Cog3 Conserved oligomeric Golgi complex subunit 3 in Rattus norvegicus

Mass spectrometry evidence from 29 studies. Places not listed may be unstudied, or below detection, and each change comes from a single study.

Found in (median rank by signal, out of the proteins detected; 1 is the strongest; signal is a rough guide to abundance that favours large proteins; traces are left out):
* spermatocytes — #1200 of 4300 (1 study)
* prostate — #1100 of 3900 (1 study)
* spermatids — #1200 of 4200 (1 study)
* submandibular gland — #1400 of 4700 (1 study)
* NR8383 cells — #1900 of 6000 (1 study)
* Sertoli cells — #1800 of 4400 (1 study)
* spinal cord — #2300 of 6700 (2 studies, 1700 to 2800)
* liver — #1900 of 3800 (4 studies, 1400 to 2700)
* left atrium — #2500 of 5600 (1 study)
* kidney — #3000 of 7600 (2 studies, 2400 to 3700)
* right atrium — #2700 of 5700 (1 study)
* left ventricle — #2700 of 5400 (1 study)
* neurointermediate lobe of pituitary — #3200 of 7400 (2 studies, 2100 to 4400)
* cultured neuronal cells — #3000 of 6300 (1 study)
* cerebral cortex — #2500 of 3900 (1 study)
* right ventricle — #2900 of 5300 (1 study)
* bone marrow mesenchymal stromal cells — #3400 of 7300 (1 study)
* testis — #3000 of 5600 (1 study)
* R28 cells — #2700 of 4200 (1 study)
* primitive heart tube — #3500 of 7100 (1 study)
* hippocampus — #3700 of 7300 (2 studies, 3500 to 3800)
* heart — #3600 of 6700 (1 study)
* cortical neurons — #3000 of 4700 (1 study)
* kidney tubules — #3400 of 5900 (1 study)
* INS-1E cells — #4700 of 10000 (1 study)
* heart primordium — #4000 of 7200 (1 study)
* frontal cortex — #4000 of 6700 (1 study)

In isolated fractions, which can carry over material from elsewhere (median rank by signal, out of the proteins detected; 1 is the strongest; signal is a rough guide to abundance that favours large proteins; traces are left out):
* L6 myoblasts, membranes — #1800 of 6200 (1 study)

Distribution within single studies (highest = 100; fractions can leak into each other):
* fractions of INS-1E cells: cytoplasm 100, whole 57, membranes 50, nucleus 11

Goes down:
* cryoapplication spinal cord injury site vs intact (15 h) — spinal cord of adult Sprague-Dawley rats — 1.8-fold (n=2)

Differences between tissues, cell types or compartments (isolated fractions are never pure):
* nucleus vs total lysate — Rattus norvegicus INS-1E cells — 5-fold lower (n=3)

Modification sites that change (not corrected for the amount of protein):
* S511 and/or S514 phosphorylation (Q5XHZ8): DNP vs untreated — differentiated rat L6 myotubes — 3.4-fold higher (n=4)
* S511 and/or S514 phosphorylation (Q5XHZ8): aripiprazole vs untreated — differentiated rat L6 myotubes — 7.4-fold higher (n=4)
* S511 and/or S514 phosphorylation (Q5XHZ8): AICAR and A-769662 vs untreated — differentiated rat L6 myotubes — 2.4-fold higher (n=3)
* S533 phosphorylation (Q5XHZ8): DNP vs untreated — differentiated rat L6 myotubes — 2.4-fold higher (n=4)
* S533 phosphorylation (Q5XHZ8): aripiprazole vs untreated — differentiated rat L6 myotubes — 3.2-fold higher (n=4)
* S533 phosphorylation (Q5XHZ8): AICAR and A-769662 vs untreated — differentiated rat L6 myotubes — 2.8-fold higher (n=3)
* S533 phosphorylation (Q5XHZ8): hyperosmotic stress vs untreated — differentiated rat L6 myotubes — 2.2-fold higher (n=3)
* S536 phosphorylation (Q5XHZ8): DNP vs untreated — differentiated rat L6 myotubes — 3-fold higher (n=4)
* S536 phosphorylation (Q5XHZ8): aripiprazole vs untreated — differentiated rat L6 myotubes — 4.3-fold higher (n=4)
* S536 phosphorylation (Q5XHZ8): AICAR and A-769662 vs untreated — differentiated rat L6 myotubes — 3.5-fold higher (n=3)
* S536 phosphorylation (Q5XHZ8): hyperosmotic stress vs untreated — differentiated rat L6 myotubes — 2.3-fold higher (n=3)